Xlr, X-linked lymphocyte-regulated protein PM1 in Mus musculus

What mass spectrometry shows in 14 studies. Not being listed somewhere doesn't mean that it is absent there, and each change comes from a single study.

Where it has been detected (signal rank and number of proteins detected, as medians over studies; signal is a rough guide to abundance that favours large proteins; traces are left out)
round spermatids  rank 1100 of 6100 (2 studies, 850 to 1300)
spermatocytes  rank 1500 of 7000 (1 study)
MutuDC cells  rank 3200 of 6400 (1 study)
testis  rank 3700 of 8400 (3 studies, 1800 to 4700)
ML-1 cells  rank 3400 of 7000 (1 study)
NIH-3T3 cells  rank 4000 of 6800 (1 study)
microglia  rank 4800 of 7000 (3 studies, 3500 to 5600)

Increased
zygotene vs leptotene spermatocytes [sorted male germ cells from mouse testis]: 3.8x (n=3)

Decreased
CpG vs mock [MutuDC dendritic cell line from mouse]: 2.5x (n=3)
postnatal day 5 vs day 2 [oocytes isolated from mouse ovaries]: quantified only in P2 (n=6)
human aromatase overexpression (AROM+) vs wild type [testis of 11-month-old male mice]: 1.9x (n=3)
Stra8-Cre Rnu11 (U11 snRNA) knockout vs control [testes of postnatal day 14 mice]: 1.7x (n=3)

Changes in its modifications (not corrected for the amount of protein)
S46 phosphorylation (P05531): day 3 vs day 1 after plating, wild-type Erk1 [mouse NIH3T3 cell clones stably expressing human Erk1]: 2.7x lower (n=3)
S46 phosphorylation (P05531): day 3 vs day 1 after plating, Erk1 R84H [mouse NIH3T3 cell clones stably expressing human Erk1]: 3.8x lower (n=3)
Y107 phosphotyrosine (P05531): Fgfr2 lacking exon 18 vs full-length Fgfr2 [mouse NMuMG mammary epithelial cells stably expressing the indicated construct]: 2.4x lower (n=3)